**Sus scrofa Small nuclear ribonucleoprotein polypeptide A' (SNRPA1) [A0A5G2R0B7]**

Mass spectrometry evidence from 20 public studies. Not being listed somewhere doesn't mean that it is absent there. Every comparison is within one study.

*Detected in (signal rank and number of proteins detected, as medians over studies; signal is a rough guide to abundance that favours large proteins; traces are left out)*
granulosa cells: rank 500 of 4300 (1 study)
pancreatic ductal organoids: rank 860 of 8300 (1 study)
peripheral blood mononuclear cells: rank 520 of 2800 (1 study)
liver: rank 1300 of 5600 (1 study)
ileum: rank 990 of 3300 (1 study)
cecum: rank 1100 of 3500 (1 study)
lung: rank 1300 of 4600 (1 study)
proximal colon: rank 1200 of 3500 (1 study)
anterior pituitary cells: rank 1700 of 6400 (1 study)
IPEC-J2 cells (Sus scrofa with Salmonella enterica): rank 980 of 2100 (1 study)
lung: rank 1400 of 4200 (2 studies, 1300 to 1600)
IPEC-J2 cells: rank 1000 of 2000 (1 study)
pancreas: rank 1900 of 6500 (2 studies, 1700 to 2100)
airway leukocytes: rank 1200 of 2400 (1 study)
small intestine submucosa: rank 890 of 1300 (1 study)
duodenum: rank 1500 of 3500 (1 study)
left atrium: rank 2000 of 5200 (1 study)
jejunum: rank 1600 of 3500 (1 study)
endometrium: rank 2000 of 5100 (1 study)
longissimus dorsi muscle: rank 2000 of 5100 (1 study)
right atrium: rank 2000 of 5200 (1 study)
kidney: rank 1700 of 3300 (1 study)
caudate nucleus: rank 2100 of 5100 (1 study)
lung lower lobe: rank 1700 of 3200 (1 study)
stomach pylorus: rank 1600 of 3000 (1 study)
right ventricle: rank 2100 of 5000 (1 study)
left ventricle: rank 2200 of 5000 (1 study)
lung upper lobe: rank 1700 of 2900 (1 study)
distal colon: rank 1900 of 3200 (1 study)
skeletal muscle: rank 1900 of 3000 (1 study)
cerebral cortex: rank 2900 of 4600 (1 study)